## groEL2 (Chaperonin GroEL 2) in Vibrio cholerae

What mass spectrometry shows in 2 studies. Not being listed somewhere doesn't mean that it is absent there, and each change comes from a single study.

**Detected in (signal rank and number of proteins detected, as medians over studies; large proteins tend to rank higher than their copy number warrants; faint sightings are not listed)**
  cultured cells [rank 150 of 2200 (1 study)]

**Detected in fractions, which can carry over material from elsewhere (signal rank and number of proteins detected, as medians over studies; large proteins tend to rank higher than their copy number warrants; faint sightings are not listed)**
  cultured cells, membranes [rank 130 of 1700 (1 study)]

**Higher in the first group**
  luxO and hapR double knockout vs luxO knockout, in Vibrio cholerae cells: 1.3-fold (n=4)

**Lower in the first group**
  luxO knockout vs wild type, in Vibrio cholerae cells: 1.4-fold (n=4)
  rpoN knockout vs parent strain, in Vibrio cholerae N16961 cells: 1.4-fold (n=4)